**Proteome of a bioprinted vascularized human placenta barrier model built from immortalized cells, early-pregnancy configuration (rows 1–150 of 7207)**

Immortalized human trophoblast and stromal cells were bioprinted with a vascular component into a 3D placental barrier tissue intended to mimic the early-pregnancy placenta. Whole constructs were lysed and analysed by label-free data-independent mass spectrometry. Immortalized lines offer a renewable alternative to primary placental cells, which are scarce.

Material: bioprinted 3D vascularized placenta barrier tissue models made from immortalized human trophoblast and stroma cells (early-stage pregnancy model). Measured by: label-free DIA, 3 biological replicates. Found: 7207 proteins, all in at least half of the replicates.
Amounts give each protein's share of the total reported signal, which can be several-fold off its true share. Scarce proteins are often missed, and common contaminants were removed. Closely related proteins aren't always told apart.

{"Gene name": "GAPDH", "Name": "Glyceraldehyde-3-phosphate dehydrogenase", "Abundance (ppm)": 24000}
{"Gene name": "ENO1", "Name": "Alpha-enolase", "Abundance (ppm)": 16000}
{"Gene name": "PKM", "Name": "Pyruvate kinase PKM", "Abundance (ppm)": 16000}
{"Gene name": "LDHA", "Name": "L-lactate dehydrogenase A chain", "Abundance (ppm)": 13000}
{"Gene name": "KRT8", "Name": "Keratin, type II cytoskeletal 8", "Abundance (ppm)": 13000}
{"Gene name": "MYH9", "Name": "Myosin-9", "Abundance (ppm)": 12000}
{"Gene name": "ANXA1", "Name": "Annexin A1", "Abundance (ppm)": 12000}
{"Gene name": "FLNB", "Name": "Filamin-B", "Abundance (ppm)": 8700}
{"Gene name": "PGK1", "Name": "Phosphoglycerate kinase 1", "Abundance (ppm)": 7800}
{"Gene name": "HSP90B1", "Name": "Endoplasmin", "Abundance (ppm)": 7800}
{"Gene name": "ANXA2", "Name": "Annexin A2", "Abundance (ppm)": 7300}
{"Gene name": "EEF2", "Name": "Elongation factor 2", "Abundance (ppm)": 7200}
{"Gene name": "H4C1", "Name": "Histone H4", "Abundance (ppm)": 6700}
{"Gene name": "H2BC12", "Name": "Histone H2B type 1-K", "Abundance (ppm)": 6500}
{"Gene name": "HSPA8", "Name": "Heat shock cognate 71 kDa protein", "Abundance (ppm)": 6300}
{"Gene name": "KRT18", "Name": "Keratin, type I cytoskeletal 18", "Abundance (ppm)": 6100}
{"Gene name": "PDIA3", "Name": "Protein disulfide-isomerase A3", "Abundance (ppm)": 6100}
{"Gene name": "THBS1", "Name": "Thrombospondin-1", "Abundance (ppm)": 6000}
{"Gene name": "ANXA5", "Name": "Annexin A5", "Abundance (ppm)": 6000}
{"Gene name": "EEF1A1", "Name": "Elongation factor 1-alpha 1", "Abundance (ppm)": 5700}
{"Gene name": "IQGAP1", "Name": "Ras GTPase-activating-like protein IQGAP1", "Abundance (ppm)": 5200}
{"Gene name": "FASN", "Name": "Fatty acid synthase", "Abundance (ppm)": 5000}
{"Gene name": "DYNC1H1", "Name": "Cytoplasmic dynein 1 heavy chain 1", "Abundance (ppm)": 4900}
{"Gene name": "AKR1B1", "Name": "Aldo-keto reductase family 1 member B1", "Abundance (ppm)": 4800}
{"Gene name": "ALDOA", "Name": "Fructose-bisphosphate aldolase A", "Abundance (ppm)": 4800}
{"Gene name": "TGM2", "Name": "Protein-glutamine gamma-glutamyltransferase 2", "Abundance (ppm)": 4200}
{"Gene name": "AHNAK", "Name": "Neuroblast differentiation-associated protein AHNAK", "Abundance (ppm)": 4100}
{"Gene name": "MYOF", "Name": "Myoferlin", "Abundance (ppm)": 4100}
{"Gene name": "ATP5F1A", "Name": "ATP synthase F(1) complex subunit alpha, mitochondrial", "Abundance (ppm)": 4000}
{"Gene name": "TPI1", "Name": "Triosephosphate isomerase", "Abundance (ppm)": 4000}
{"Gene name": "PLEC", "Name": "Plectin", "Abundance (ppm)": 4000}
{"Gene name": "CLTC", "Name": "Clathrin heavy chain 1", "Abundance (ppm)": 3900}
{"Gene name": "ANXA6", "Name": "Annexin A6", "Abundance (ppm)": 3800}
{"Gene name": "HSP90AA1", "Name": "Heat shock protein HSP 90-alpha", "Abundance (ppm)": 3700}
{"Gene name": "CALR", "Name": "Calreticulin", "Abundance (ppm)": 3700}
{"Gene name": "ATP5F1B", "Name": "ATP synthase F(1) complex subunit beta, mitochondrial", "Abundance (ppm)": 3600}
{"Gene name": "HSPD1", "Name": "60 kDa heat shock protein, mitochondrial", "Abundance (ppm)": 3400}
{"Gene name": "LDHB", "Name": "L-lactate dehydrogenase B chain", "Abundance (ppm)": 3300}
{"Gene name": "GSN", "Name": "Gelsolin", "Abundance (ppm)": 3200}
{"Gene name": "ACTN4", "Name": "Alpha-actinin-4", "Abundance (ppm)": 3200}
{"Gene name": "SPTBN1", "Name": "Spectrin beta chain, non-erythrocytic 1", "Abundance (ppm)": 3200}
{"Gene name": "GANAB", "Name": "Neutral alpha-glucosidase AB", "Abundance (ppm)": 3100}
{"Gene name": "KRT19", "Name": "Keratin, type I cytoskeletal 19", "Abundance (ppm)": 3100}
{"Gene name": "LMNA", "Name": "Prelamin-A/C", "Abundance (ppm)": 3000}
{"Gene name": "PFN1", "Name": "Profilin-1", "Abundance (ppm)": 3000}
{"Gene name": "UGP2", "Name": "UTP--glucose-1-phosphate uridylyltransferase", "Abundance (ppm)": 3000}
{"Gene name": "VWF", "Name": "von Willebrand factor", "Abundance (ppm)": 2800}
{"Gene name": "HSPA5", "Name": "Endoplasmic reticulum chaperone BiP", "Abundance (ppm)": 2800}
{"Gene name": "GPI", "Name": "Glucose-6-phosphate isomerase", "Abundance (ppm)": 2700}
{"Gene name": "PRKDC", "Name": "DNA-dependent protein kinase catalytic subunit", "Abundance (ppm)": 2700}
{"Gene name": "HSP90AB1", "Name": "Heat shock protein HSP 90-beta", "Abundance (ppm)": 2600}
{"Gene name": "VCP", "Name": "Transitional endoplasmic reticulum ATPase", "Abundance (ppm)": 2600}
{"Gene name": "FLNA", "Name": "Filamin-A", "Abundance (ppm)": 2400}
{"Gene name": "MDH2", "Name": "Malate dehydrogenase, mitochondrial", "Abundance (ppm)": 2400}
{"Gene name": "YWHAE", "Name": "14-3-3 protein epsilon", "Abundance (ppm)": 2400}
{"Gene name": "EZR", "Name": "Ezrin", "Abundance (ppm)": 2400}
{"Gene name": "YWHAZ", "Name": "14-3-3 protein zeta/delta", "Abundance (ppm)": 2400}
{"Gene name": "VDAC1", "Name": "Non-selective voltage-gated ion channel VDAC1", "Abundance (ppm)": 2300}
{"Gene name": "TLN1", "Name": "Talin-1", "Abundance (ppm)": 2300}
{"Gene name": "XRCC6", "Name": "X-ray repair cross-complementing protein 6", "Abundance (ppm)": 2300}
{"Gene name": "CANX", "Name": "Calnexin", "Abundance (ppm)": 2200}
{"Gene name": "STX4", "Name": "Syntaxin-4", "Abundance (ppm)": 2200}
{"Gene name": "NCL", "Name": "Nucleolin", "Abundance (ppm)": 2100}
{"Gene name": "ACTN1", "Name": "Alpha-actinin-1", "Abundance (ppm)": 2100}
{"Gene name": "MSN", "Name": "Moesin", "Abundance (ppm)": 2100}
{"Gene name": "DSP", "Name": "Desmoplakin", "Abundance (ppm)": 2100}
{"Gene name": "RPN1", "Name": "Dolichyl-diphosphooligosaccharide--protein glycosyltransferase subunit 1", "Abundance (ppm)": 2100}
{"Gene name": "ACLY", "Name": "ATP-citrate synthase", "Abundance (ppm)": 2100}
{"Gene name": "CAP1", "Name": "Adenylyl cyclase-associated protein 1", "Abundance (ppm)": 2100}
{"Gene name": "CCT8", "Name": "T-complex protein 1 subunit theta", "Abundance (ppm)": 2100}
{"Gene name": "SPTAN1", "Name": "Spectrin alpha chain, non-erythrocytic 1", "Abundance (ppm)": 2000}
{"Gene name": "KRT7", "Name": "Keratin, type II cytoskeletal 7", "Abundance (ppm)": 2000}
{"Gene name": "PDIA6", "Name": "Protein disulfide-isomerase A6", "Abundance (ppm)": 2000}
{"Gene name": "UBA1", "Name": "Ubiquitin-like modifier-activating enzyme 1", "Abundance (ppm)": 2000}
{"Gene name": "HNRNPC", "Name": "Heterogeneous nuclear ribonucleoproteins C1/C2", "Abundance (ppm)": 1900}
{"Gene name": "TUBB", "Name": "Tubulin beta chain", "Abundance (ppm)": 1900}
{"Gene name": "CKAP4", "Name": "Cytoskeleton-associated protein 4", "Abundance (ppm)": 1900}
{"Gene name": "CCT3", "Name": "T-complex protein 1 subunit gamma", "Abundance (ppm)": 1900}
{"Gene name": "P4HB", "Name": "Protein disulfide-isomerase", "Abundance (ppm)": 1900}
{"Gene name": "CSE1L", "Name": "Exportin-2", "Abundance (ppm)": 1900}
{"Gene name": "EEF1G", "Name": "Elongation factor 1-gamma", "Abundance (ppm)": 1900}
{"Gene name": "ITGA2", "Name": "Integrin alpha-2", "Abundance (ppm)": 1900}
{"Gene name": "ANXA3", "Name": "Annexin A3", "Abundance (ppm)": 1900}
{"Gene name": "MVP", "Name": "Major vault protein", "Abundance (ppm)": 1800}
{"Gene name": "ITGB1", "Name": "Integrin beta-1", "Abundance (ppm)": 1800}
{"Gene name": "PRDX6", "Name": "Peroxiredoxin-6", "Abundance (ppm)": 1800}
{"Gene name": "XRCC5", "Name": "X-ray repair cross-complementing protein 5", "Abundance (ppm)": 1800}
{"Gene name": "RAN", "Name": "GTP-binding nuclear protein Ran", "Abundance (ppm)": 1700}
{"Gene name": "PHB1", "Name": "Prohibitin 1", "Abundance (ppm)": 1700}
{"Gene name": "SND1", "Name": "Staphylococcal nuclease domain-containing protein 1", "Abundance (ppm)": 1700}
{"Gene name": "ANPEP", "Name": "Aminopeptidase N", "Abundance (ppm)": 1700}
{"Gene name": "ATP6V1E1", "Name": "V-type proton ATPase subunit E 1", "Abundance (ppm)": 1700}
{"Gene name": "RPLP0", "Name": "Large ribosomal subunit protein uL10", "Abundance (ppm)": 1700}
{"Gene name": "PFKP", "Name": "ATP-dependent 6-phosphofructokinase, platelet type", "Abundance (ppm)": 1600}
{"Gene name": "CAND1", "Name": "Cullin-associated NEDD8-dissociated protein 1", "Abundance (ppm)": 1600}
{"Gene name": "CCT4", "Name": "T-complex protein 1 subunit delta", "Abundance (ppm)": 1600}
{"Gene name": "COPA", "Name": "Coatomer subunit alpha", "Abundance (ppm)": 1600}
{"Gene name": "CLIC1", "Name": "Chloride intracellular channel protein 1", "Abundance (ppm)": 1600}
{"Gene name": "CCT2", "Name": "T-complex protein 1 subunit beta", "Abundance (ppm)": 1600}
{"Gene name": "ACTBL2", "Name": "Beta-actin-like protein 2", "Abundance (ppm)": 1600}
{"Gene name": "SERPINH1", "Name": "Serpin H1", "Abundance (ppm)": 1600}
{"Gene name": "RACK1", "Name": "Small ribosomal subunit protein RACK1", "Abundance (ppm)": 1500}
{"Gene name": "WDR1", "Name": "WD repeat-containing protein 1", "Abundance (ppm)": 1500}
{"Gene name": "NPEPPS", "Name": "Puromycin-sensitive aminopeptidase", "Abundance (ppm)": 1500}
{"Gene name": "PRDX1", "Name": "Peroxiredoxin-1", "Abundance (ppm)": 1500}
{"Gene name": "GDI2", "Name": "Rab GDP dissociation inhibitor beta", "Abundance (ppm)": 1500}
{"Gene name": "PGAM1", "Name": "Phosphoglycerate mutase 1", "Abundance (ppm)": 1500}
{"Gene name": "FN1", "Name": "Fibronectin", "Abundance (ppm)": 1500}
{"Gene name": "ATP1A1", "Name": "Sodium/potassium-transporting ATPase subunit alpha-1", "Abundance (ppm)": 1400}
{"Gene name": "PGD", "Name": "6-phosphogluconate dehydrogenase, decarboxylating", "Abundance (ppm)": 1400}
{"Gene name": "EPPK1", "Name": "Epiplakin", "Abundance (ppm)": 1400}
{"Gene name": "VIM", "Name": "Vimentin", "Abundance (ppm)": 1400}
{"Gene name": "ERO1A", "Name": "ERO1-like protein alpha", "Abundance (ppm)": 1400}
{"Gene name": "IDH1", "Name": "Isocitrate dehydrogenase [NADP] cytoplasmic", "Abundance (ppm)": 1400}
{"Gene name": "NAMPT", "Name": "Nicotinamide phosphoribosyltransferase", "Abundance (ppm)": 1400}
{"Gene name": "VDAC2", "Name": "Non-selective voltage-gated ion channel VDAC2", "Abundance (ppm)": 1400}
{"Gene name": "CCT5", "Name": "T-complex protein 1 subunit epsilon", "Abundance (ppm)": 1400}
{"Gene name": "POR", "Name": "NADPH--cytochrome P450 reductase", "Abundance (ppm)": 1400}
{"Gene name": "HK1", "Name": "Hexokinase-1", "Abundance (ppm)": 1400}
{"Gene name": "CAPZB", "Name": "F-actin-capping protein subunit beta", "Abundance (ppm)": 1400}
{"Gene name": "TALDO1", "Name": "Transaldolase", "Abundance (ppm)": 1400}
{"Gene name": "PDIA4", "Name": "Protein disulfide-isomerase A4", "Abundance (ppm)": 1400}
{"Gene name": "MCAM", "Name": "Cell surface glycoprotein MUC18", "Abundance (ppm)": 1300}
{"Gene name": "CCT7", "Name": "T-complex protein 1 subunit eta", "Abundance (ppm)": 1300}
{"Gene name": "PECAM1", "Name": "Platelet endothelial cell adhesion molecule", "Abundance (ppm)": 1300}
{"Gene name": "RPS3", "Name": "Small ribosomal subunit protein uS3", "Abundance (ppm)": 1300}
{"Gene name": "MDH1", "Name": "Malate dehydrogenase, cytoplasmic", "Abundance (ppm)": 1300}
{"Gene name": "HNRNPU", "Name": "Heterogeneous nuclear ribonucleoprotein U", "Abundance (ppm)": 1300}
{"Gene name": "HNRNPA1", "Name": "Heterogeneous nuclear ribonucleoprotein A1", "Abundance (ppm)": 1300}
{"Gene name": "PHB2", "Name": "Prohibitin-2", "Abundance (ppm)": 1300}
{"Gene name": "PNP", "Name": "Purine nucleoside phosphorylase", "Abundance (ppm)": 1300}
{"Gene name": "LRPPRC", "Name": "Leucine-rich PPR motif-containing protein, mitochondrial", "Abundance (ppm)": 1300}
{"Gene name": "NIBAN2", "Name": "Protein Niban 2", "Abundance (ppm)": 1300}
{"Gene name": "KPNB1", "Name": "Importin subunit beta-1", "Abundance (ppm)": 1300}
{"Gene name": "HSPA4", "Name": "Heat shock 70 kDa protein 4", "Abundance (ppm)": 1300}
{"Gene name": "HADHA", "Name": "Trifunctional enzyme subunit alpha, mitochondrial", "Abundance (ppm)": 1300}
{"Gene name": "EPRS1", "Name": "Bifunctional glutamate/proline--tRNA ligase", "Abundance (ppm)": 1200}
{"Gene name": "PPIB", "Name": "Peptidyl-prolyl cis-trans isomerase B", "Abundance (ppm)": 1200}
{"Gene name": "TUBA4A", "Name": "Tubulin alpha-4A chain", "Abundance (ppm)": 1200}
{"Gene name": "C3", "Name": "Complement C3", "Abundance (ppm)": 1200}
{"Gene name": "TUFM", "Name": "Elongation factor Tu, mitochondrial", "Abundance (ppm)": 1200}
{"Gene name": "PLS3", "Name": "Plastin-3", "Abundance (ppm)": 1200}
{"Gene name": "VCL", "Name": "Vinculin", "Abundance (ppm)": 1200}
{"Gene name": "CFL1", "Name": "Cofilin-1", "Abundance (ppm)": 1200}
{"Gene name": "TCP1", "Name": "T-complex protein 1 subunit alpha", "Abundance (ppm)": 1200}
{"Gene name": "PA2G4", "Name": "Proliferation-associated protein 2G4", "Abundance (ppm)": 1200}
{"Gene name": "ACSL3", "Name": "Fatty acid CoA ligase Acsl3", "Abundance (ppm)": 1100}
{"Gene name": "DHX9", "Name": "ATP-dependent RNA helicase A", "Abundance (ppm)": 1100}
{"Gene name": "DDOST", "Name": "Dolichyl-diphosphooligosaccharide--protein glycosyltransferase 48 kDa subunit", "Abundance (ppm)": 1100}
{"Gene name": "SERPINB9", "Name": "Serpin B9", "Abundance (ppm)": 1100}

Glycolytic enzymes, chaperones and cytoskeletal proteins dominate, with keratins 8, 18 and 19 marking the epithelial trophoblast component and von Willebrand factor the endothelial one. Fatty acid synthase is also among the most abundant proteins.